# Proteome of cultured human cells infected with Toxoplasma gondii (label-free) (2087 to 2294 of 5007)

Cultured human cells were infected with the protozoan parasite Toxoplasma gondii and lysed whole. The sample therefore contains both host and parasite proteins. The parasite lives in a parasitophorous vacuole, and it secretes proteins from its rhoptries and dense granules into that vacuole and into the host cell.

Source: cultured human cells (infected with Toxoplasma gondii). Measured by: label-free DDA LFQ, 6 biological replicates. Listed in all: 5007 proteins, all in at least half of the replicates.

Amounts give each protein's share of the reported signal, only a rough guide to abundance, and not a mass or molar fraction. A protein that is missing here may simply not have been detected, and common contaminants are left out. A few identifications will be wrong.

| Rank | Symbol | Description | Matched species | Abundance (ppm) |
| --- | --- | --- | --- | --- |
| 2087 | NUP88 | Nuclear pore complex protein Nup88 | Homo sapiens | 46 |
| 2088 | GDI1 | Rab GDP dissociation inhibitor alpha | Homo sapiens | 46 |
| 2089 | CENPF | Centromere protein F | Homo sapiens | 46 |
| 2090 | MRPL27 | Large ribosomal subunit protein bL27m | Homo sapiens | 46 |
| 2091 | FDXR | NADPH:adrenodoxin oxidoreductase, mitochondrial | Homo sapiens | 46 |
| 2092 | GAR1 | H/ACA ribonucleoprotein complex subunit 1 | Homo sapiens | 46 |
| 2093 | GET3 | ATPase GET3 | Homo sapiens | 46 |
| 2094 | PYCR3 | Pyrroline-5-carboxylate reductase 3 | Homo sapiens | 46 |
| 2095 | MRPL16 | Large ribosomal subunit protein uL16m | Homo sapiens | 46 |
| 2096 | WDR74 | WD repeat-containing protein 74 | Homo sapiens | 46 |
| 2097 | TGGT1_235930 | Domain K-type RNA binding proteins family protein | Toxoplasma gondii | 46 |
| 2098 | DHX16 | Pre-mRNA-splicing factor ATP-dependent RNA helicase DHX16 | Homo sapiens | 46 |
| 2099 | CKAP2 | Cytoskeleton-associated protein 2 | Homo sapiens | 46 |
| 2100 | PBDC1 | Protein PBDC1 | Homo sapiens | 46 |
| 2101 | EIF2B3 | Translation initiation factor eIF2B subunit gamma | Homo sapiens | 46 |
| 2102 | GTF3C5 | General transcription factor 3C polypeptide 5 | Homo sapiens | 46 |
| 2103 | CCNB1 | G2/mitotic-specific cyclin-B1 | Homo sapiens | 46 |
| 2104 | GLS | Glutaminase kidney isoform, mitochondrial | Homo sapiens | 46 |
| 2105 | NPLOC4 | Nuclear protein localization protein 4 homolog | Homo sapiens | 46 |
| 2106 | HEATR1 | HEAT repeat-containing protein 1 | Homo sapiens | 46 |
| 2107 | CAPNS1 | Calpain small subunit 1 | Homo sapiens | 46 |
| 2108 | SEH1L | Nucleoporin SEH1 | Homo sapiens | 46 |
| 2109 | ASPH | Aspartyl/asparaginyl beta-hydroxylase | Homo sapiens | 46 |
| 2110 | IDE | Insulin-degrading enzyme | Homo sapiens | 46 |
| 2111 | CPSF2 | Cleavage and polyadenylation specificity factor subunit 2 | Homo sapiens | 46 |
| 2112 | AP2M1 | AP-2 complex subunit mu | Homo sapiens | 46 |
| 2113 | MYG1 | MYG1 exonuclease | Homo sapiens | 45 |
| 2114 | RNF138 | E3 ubiquitin-protein ligase RNF138 | Homo sapiens | 45 |
| 2115 | TGGT1_294620 | Eukaryotic translation initiation factor 3 subunit C | Toxoplasma gondii | 45 |
| 2116 | EMC2 | ER membrane protein complex subunit 2 | Homo sapiens | 45 |
| 2117 | TGGT1_319920 | Dihydrolipoamide acetyltransferase component of pyruvate dehydrogenase complex | Toxoplasma gondii | 45 |
| 2118 | TES | Testin | Homo sapiens | 45 |
| 2119 | PCM1 | Pericentriolar material 1 protein | Homo sapiens | 45 |
| 2120 | CCDC97 | Coiled-coil domain-containing protein 97 | Homo sapiens | 45 |
| 2121 | TGGT1_312090 | Ribosomal protein RPL23 | Toxoplasma gondii | 45 |
| 2122 | MEPCE | 7SK snRNA methylphosphate capping enzyme | Homo sapiens | 45 |
| 2123 | HEXB | Beta-hexosaminidase subunit beta | Homo sapiens | 45 |
| 2124 | RAB14 | Ras-related protein Rab-14 | Homo sapiens | 45 |
| 2125 | PICALM | Phosphatidylinositol-binding clathrin assembly protein | Homo sapiens | 45 |
| 2126 | SLC25A24 | Mitochondrial adenyl nucleotide antiporter SLC25A24 | Homo sapiens | 45 |
| 2127 | PRRC2B | Protein PRRC2B | Homo sapiens | 45 |
| 2128 | CSRP2 | Cysteine and glycine-rich protein 2 | Homo sapiens | 45 |
| 2129 | TJP2 | Tight junction protein 2 | Homo sapiens | 45 |
| 2130 | EIF2B1 | Translation initiation factor eIF2B subunit alpha | Homo sapiens | 45 |
| 2131 | AGL | Glycogen debranching enzyme | Homo sapiens | 45 |
| 2132 | CWF19L1 | CWF19-like protein 1 | Homo sapiens | 45 |
| 2133 | NDUFS6 | NADH dehydrogenase [ubiquinone] iron-sulfur protein 6, mitochondrial | Homo sapiens | 45 |
| 2134 | CHAMP1 | Chromosome alignment-maintaining phosphoprotein 1 | Homo sapiens | 45 |
| 2135 | TGGT1_214290 | DJ-1 family protein | Toxoplasma gondii | 45 |
| 2136 | GCC2 | GRIP and coiled-coil domain-containing protein 2 | Homo sapiens | 45 |
| 2137 | TGGT1_269950 | Thioredoxin domain-containing protein | Toxoplasma gondii | 45 |
| 2138 | CYP51A1 | Lanosterol 14-alpha demethylase | Homo sapiens | 45 |
| 2139 | PMVK | Phosphomevalonate kinase | Homo sapiens | 45 |
| 2140 | NUP133 | Nuclear pore complex protein Nup133 | Homo sapiens | 44 |
| 2141 | TARS2 | Threonine--tRNA ligase, mitochondrial | Homo sapiens | 44 |
| 2142 | IMP4 | U3 small nucleolar ribonucleoprotein protein IMP4 | Homo sapiens | 44 |
| 2143 | TGGT1_272910 | T-complex protein 1 subunit delta | Toxoplasma gondii | 44 |
| 2144 | TGGT1_290600 | Succinate--CoA ligase [ADP-forming] subunit alpha, mitochondrial | Toxoplasma gondii | 44 |
| 2145 | STT3A | Dolichyl-diphosphooligosaccharide--protein glycosyltransferase subunit STT3A | Homo sapiens | 44 |
| 2146 | PRKACA | cAMP-dependent protein kinase catalytic subunit alpha | Homo sapiens | 44 |
| 2147 | NUP210 | Nuclear pore membrane glycoprotein 210 | Homo sapiens | 44 |
| 2148 | NCBP3 | Nuclear cap-binding protein subunit 3 | Homo sapiens | 44 |
| 2149 | BLVRB | Flavin reductase (NADPH) | Homo sapiens | 44 |
| 2150 | GNS | N-acetylglucosamine-6-sulfatase | Homo sapiens | 44 |
| 2151 | CSK | Tyrosine-protein kinase CSK | Homo sapiens | 44 |
| 2152 | CTCF | Transcriptional repressor CTCF | Homo sapiens | 44 |
| 2153 | UBR5 | E3 ubiquitin-protein ligase UBR5 | Homo sapiens | 44 |
| 2154 | TGGT1_249780 | Cyclic phosphodiesterase-like protein | Toxoplasma gondii | 44 |
| 2155 | TGGT1_229360 | transaldolase | Toxoplasma gondii | 44 |
| 2156 | KIF23 | Kinesin-like protein KIF23 | Homo sapiens | 44 |
| 2157 | PDS5B | Sister chromatid cohesion protein PDS5 homolog B | Homo sapiens | 44 |
| 2158 | QDPR | Dihydropteridine reductase | Homo sapiens | 44 |
| 2159 | PBK | Lymphokine-activated killer T-cell-originated protein kinase | Homo sapiens | 44 |
| 2160 | KPNA6 | Importin subunit alpha-7 | Homo sapiens | 44 |
| 2161 | NDUFAF3 | NADH dehydrogenase [ubiquinone] 1 alpha subcomplex assembly factor 3 | Homo sapiens | 44 |
| 2162 | MYO6 | Unconventional myosin-VI | Homo sapiens | 44 |
| 2163 | HGH1 | Protein HGH1 homolog | Homo sapiens | 44 |
| 2164 | BAG2 | BAG family molecular chaperone regulator 2 | Homo sapiens | 44 |
| 2165 | UFD1 | Ubiquitin recognition factor in ER-associated degradation protein 1 | Homo sapiens | 44 |
| 2166 | ECI1 | Enoyl-CoA delta isomerase 1, mitochondrial | Homo sapiens | 44 |
| 2167 | TGGT1_273520 | Eukaryotic translation initiation factor 3 subunit E | Toxoplasma gondii | 43 |
| 2168 | TGGT1_290040 | L-dopachrome isomerase | Toxoplasma gondii | 43 |
| 2169 | EIF2B2 | Translation initiation factor eIF2B subunit beta | Homo sapiens | 43 |
| 2170 | KGD4 | Alpha-ketoglutarate dehydrogenase component 4 | Homo sapiens | 43 |
| 2171 | TGGT1_258660 | Rhoptry protein ROP6 | Toxoplasma gondii | 43 |
| 2172 | NAPA | Alpha-soluble NSF attachment protein | Homo sapiens | 43 |
| 2173 | RALA | Ras-related protein Ral-A | Homo sapiens | 43 |
| 2174 | UTP6 | U3 small nucleolar RNA-associated protein 6 homolog | Homo sapiens | 43 |
| 2175 | ATOX1 | Copper transport protein ATOX1 | Homo sapiens | 43 |
| 2176 | TRIP12 | E3 ubiquitin-protein ligase TRIP12 | Homo sapiens | 43 |
| 2177 | TGGT1_310750 | Emp24/gp25L/p24 family protein | Toxoplasma gondii | 43 |
| 2178 | PTMS | Parathymosin | Homo sapiens | 43 |
| 2179 | TGGT1_313080 | Transmembrane protein | Toxoplasma gondii | 43 |
| 2180 | MCAT | Malonyl-CoA-acyl carrier protein transacylase, mitochondrial | Homo sapiens | 43 |
| 2181 | PPP1R7 | Protein phosphatase 1 regulatory subunit 7 | Homo sapiens | 43 |
| 2182 | TGGT1_239740 | Dense granule protein GRA14 | Toxoplasma gondii | 43 |
| 2183 | RBM19 | Probable RNA-binding protein 19 | Homo sapiens | 43 |
| 2184 | TGGT1_315320 | SAG-related sequence SRS52A | Toxoplasma gondii | 43 |
| 2185 | GOLGA3 | Golgin subfamily A member 3 | Homo sapiens | 43 |
| 2186 | RTN4 | Reticulon-4 | Homo sapiens | 43 |
| 2187 | MRPS12 | Small ribosomal subunit protein uS12m | Homo sapiens | 43 |
| 2188 | CAPZA2 | F-actin-capping protein subunit alpha-2 | Homo sapiens | 43 |
| 2189 | RTF2 | Replication termination factor 2 | Homo sapiens | 43 |
| 2190 | SUZ12 | Polycomb protein SUZ12 | Homo sapiens | 42 |
| 2191 | DARS2 | Aspartate--tRNA ligase, mitochondrial | Homo sapiens | 42 |
| 2192 | ROCK1 | Rho-associated protein kinase 1 | Homo sapiens | 42 |
| 2193 | ZNF598 | E3 ubiquitin-protein ligase ZNF598 | Homo sapiens | 42 |
| 2194 | RUFY1 | RUN and FYVE domain-containing protein 1 | Homo sapiens | 42 |
| 2195 | DOCK7 | Dedicator of cytokinesis protein 7 | Homo sapiens | 42 |
| 2196 | ACADSB | Short/branched chain specific acyl-CoA dehydrogenase, mitochondrial | Homo sapiens | 42 |
| 2197 | MRPL49 | Large ribosomal subunit protein mL49 | Homo sapiens | 42 |
| 2198 | LEMD3 | Inner nuclear membrane protein Man1 | Homo sapiens | 42 |
| 2199 | VTA1 | Vacuolar protein sorting-associated protein VTA1 homolog | Homo sapiens | 42 |
| 2200 | CTH | Cystathionine gamma-lyase | Homo sapiens | 42 |
| 2201 | TGGT1_219690 | Uncharacterized protein | Toxoplasma gondii | 42 |
| 2202 | VASP | Vasodilator-stimulated phosphoprotein | Homo sapiens | 42 |
| 2203 | TGGT1_290950 | Clathrin heavy chain | Toxoplasma gondii | 42 |
| 2204 | PPIL3 | Peptidyl-prolyl cis-trans isomerase-like 3 | Homo sapiens | 42 |
| 2205 | MAGED1 | Melanoma-associated antigen D1 | Homo sapiens | 42 |
| 2206 | ROCK2 | Rho-associated protein kinase 2 | Homo sapiens | 42 |
| 2207 | MAP4K4 | Mitogen-activated protein kinase kinase kinase kinase 4 | Homo sapiens | 42 |
| 2208 | SEC23A | Protein transport protein Sec23A | Homo sapiens | 42 |
| 2209 | MRPL37 | Large ribosomal subunit protein mL37 | Homo sapiens | 42 |
| 2210 | PRPSAP1 | Phosphoribosyl pyrophosphate synthase-associated protein 1 | Homo sapiens | 42 |
| 2211 | ISY1 | Pre-mRNA-splicing factor ISY1 homolog | Homo sapiens | 42 |
| 2212 | POLR3A | DNA-directed RNA polymerase III subunit RPC1 | Homo sapiens | 42 |
| 2213 | IRGQ | Immunity-related GTPase family Q protein | Homo sapiens | 42 |
| 2214 | CCDC43 | Coiled-coil domain-containing protein 43 | Homo sapiens | 42 |
| 2215 | PLPBP | Pyridoxal phosphate homeostasis protein | Homo sapiens | 41 |
| 2216 | WDR70 | WD repeat-containing protein 70 | Homo sapiens | 41 |
| 2217 | RBM27 | RNA-binding protein 27 | Homo sapiens | 41 |
| 2218 | FLYWCH2 | FLYWCH family member 2 | Homo sapiens | 41 |
| 2219 | TGGT1_201390 | Transmembrane protein | Toxoplasma gondii | 41 |
| 2220 | UBA5 | Ubiquitin-like modifier-activating enzyme 5 | Homo sapiens | 41 |
| 2221 | ALDOC | Fructose-bisphosphate aldolase C | Homo sapiens | 41 |
| 2222 | TGGT1_235920 | Dynein-1, subspecies f | Toxoplasma gondii | 41 |
| 2223 | PPT1 | Palmitoyl-protein thioesterase 1 | Homo sapiens | 41 |
| 2224 | PDXDC1 | Pyridoxal-dependent decarboxylase domain-containing protein 1 | Homo sapiens | 41 |
| 2225 | CRK | Adapter molecule crk | Homo sapiens | 41 |
| 2226 | MRPS2 | Small ribosomal subunit protein uS2m | Homo sapiens | 41 |
| 2227 | APPL1 | DCC-interacting protein 13-alpha | Homo sapiens | 41 |
| 2228 | ANKHD1 | Ankyrin repeat and KH domain-containing protein 1 | Homo sapiens | 41 |
| 2229 | PREB | Guanine nucleotide-exchange factor SEC12 | Homo sapiens | 41 |
| 2230 | ACTL6A | Actin-like protein 6A | Homo sapiens | 41 |
| 2231 | MRPS28 | Small ribosomal subunit protein bS1m | Homo sapiens | 41 |
| 2232 | CMC1 | COX assembly mitochondrial protein homolog | Homo sapiens | 41 |
| 2233 | TGGT1_321520 | CS domain-containing protein | Toxoplasma gondii | 41 |
| 2234 | TMEM263 | Transmembrane protein 263 | Homo sapiens | 41 |
| 2235 | TGGT1_234190 | Serine hydroxymethyltransferase | Toxoplasma gondii | 41 |
| 2236 | SUGP2 | SURP and G-patch domain-containing protein 2 | Homo sapiens | 41 |
| 2237 | COMT | Catechol O-methyltransferase | Homo sapiens | 41 |
| 2238 | TGGT1_257180 | RecF/RecN/SMC N terminal domain-containing protein | Toxoplasma gondii | 41 |
| 2239 | KDM1A | Lysine-specific histone demethylase 1A | Homo sapiens | 41 |
| 2240 | HSCB | Iron-sulfur cluster co-chaperone protein HscB | Homo sapiens | 41 |
| 2241 | MCRIP1 | Mapk-regulated corepressor-interacting protein 1 | Homo sapiens | 41 |
| 2242 | TGGT1_300100 | Rhoptry neck protein RON2 | Toxoplasma gondii | 41 |
| 2243 | RFC1 | Replication factor C subunit 1 | Homo sapiens | 41 |
| 2244 | PTRHD1 | Putative peptidyl-tRNA hydrolase PTRHD1 | Homo sapiens | 41 |
| 2245 | TGGT1_318410 | Putative TCP-1 chaperonin | Toxoplasma gondii | 41 |
| 2246 | HEBP2 | Heme-binding protein 2 | Homo sapiens | 41 |
| 2247 | PAPOLA | Poly(A) polymerase alpha | Homo sapiens | 41 |
| 2248 | MOB1A/MOB1B | MOB kinase activator 1A | Homo sapiens | 40 |
| 2249 | POLRMT | DNA-directed RNA polymerase, mitochondrial | Homo sapiens | 40 |
| 2250 | TGGT1_246540 | Cytochrome c1, heme protein | Toxoplasma gondii | 40 |
| 2251 | CNOT1 | CCR4-NOT transcription complex subunit 1 | Homo sapiens | 40 |
| 2252 | SCML2 | Sex comb on midleg-like protein 2 | Homo sapiens | 40 |
| 2253 | POGZ | Pogo transposable element with ZNF domain | Homo sapiens | 40 |
| 2254 | ERO1A | ERO1-like protein alpha | Homo sapiens | 40 |
| 2255 | GTF3C4 | General transcription factor 3C polypeptide 4 | Homo sapiens | 40 |
| 2256 | FLII | Protein flightless-1 homolog | Homo sapiens | 40 |
| 2257 | RABEP1 | Rab GTPase-binding effector protein 1 | Homo sapiens | 40 |
| 2258 | TGGT1_251500 | Eukaryotic translation initiation factor 3 subunit H | Toxoplasma gondii | 40 |
| 2259 | PPA2 | Inorganic pyrophosphatase 2, mitochondrial | Homo sapiens | 40 |
| 2260 | GOLGA2 | Golgin subfamily A member 2 | Homo sapiens | 40 |
| 2261 | USP39 | Ubiquitin carboxyl-terminal hydrolase 39 | Homo sapiens | 40 |
| 2262 | TGGT1_290290 | E1 ubiquitin-activating enzyme | Toxoplasma gondii | 40 |
| 2263 | C9orf78 | Splicing factor C9orf78 | Homo sapiens | 40 |
| 2264 | YRDC | Threonylcarbamoyl-AMP synthase | Homo sapiens | 40 |
| 2265 | SLC25A22 | Mitochondrial glutamate carrier 1 | Homo sapiens | 40 |
| 2266 | PRKRA | Interferon-inducible double-stranded RNA-dependent protein kinase activator A | Homo sapiens | 40 |
| 2267 | HEATR3 | HEAT repeat-containing protein 3 | Homo sapiens | 40 |
| 2268 | TGGT1_258870A | Transmembrane protein | Toxoplasma gondii | 40 |
| 2269 | ARFIP1 | Arfaptin-1 | Homo sapiens | 40 |
| 2270 | PDXP | Chronophin | Homo sapiens | 40 |
| 2271 | ZC3HAV1L | Zinc finger CCCH-type antiviral protein 1-like | Homo sapiens | 40 |
| 2272 | TGGT1_289970 | Uncharacterized protein | Toxoplasma gondii | 40 |
| 2273 | ATG3 | Ubiquitin-like-conjugating enzyme ATG3 | Homo sapiens | 40 |
| 2274 | TGGT1_306930 | proteasome endopeptidase complex | Toxoplasma gondii | 40 |
| 2275 | TGGT1_301440 | non-specific serine/threonine protein kinase | Toxoplasma gondii | 40 |
| 2276 | RELA | Transcription factor p65 | Homo sapiens | 40 |
| 2277 | PLCG1 | 1-phosphatidylinositol 4,5-bisphosphate phosphodiesterase gamma-1 | Homo sapiens | 40 |
| 2278 | ATP6V1D | V-type proton ATPase subunit D | Homo sapiens | 40 |
| 2279 | HLTF | Helicase-like transcription factor | Homo sapiens | 40 |
| 2280 | ANKLE2 | Ankyrin repeat and LEM domain-containing protein 2 | Homo sapiens | 40 |
| 2281 | YTHDC2 | 3'-5' RNA helicase YTHDC2 | Homo sapiens | 40 |
| 2282 | S100A13 | Protein S100-A13 | Homo sapiens | 39 |
| 2283 | RBM12B | RNA-binding protein 12B | Homo sapiens | 39 |
| 2284 | TK1 | Thymidine kinase, cytosolic | Homo sapiens | 39 |
| 2285 | SRA1 | Steroid receptor RNA activator 1 | Homo sapiens | 39 |
| 2286 | IMPDH | Inosine-5'-monophosphate dehydrogenase | Toxoplasma gondii | 39 |
| 2287 | CLASP2 | CLIP-associating protein 2 | Homo sapiens | 39 |
| 2288 | POLR2D | DNA-directed RNA polymerase II subunit RPB4 | Homo sapiens | 39 |
| 2289 | TUBA1A/TUBA3D/TUBA3C | Tubulin alpha-1A chain | Homo sapiens | 39 |
| 2290 | LSM7 | U6 snRNA-associated Sm-like protein LSm7 | Homo sapiens | 39 |
| 2291 | PCK2 | Phosphoenolpyruvate carboxykinase [GTP], mitochondrial | Homo sapiens | 39 |
| 2292 | LMAN2 | Vesicular integral-membrane protein VIP36 | Homo sapiens | 39 |
| 2293 | MRPL41 | Large ribosomal subunit protein mL41 | Homo sapiens | 39 |
| 2294 | NFS1 | Cysteine desulfurase | Homo sapiens | 39 |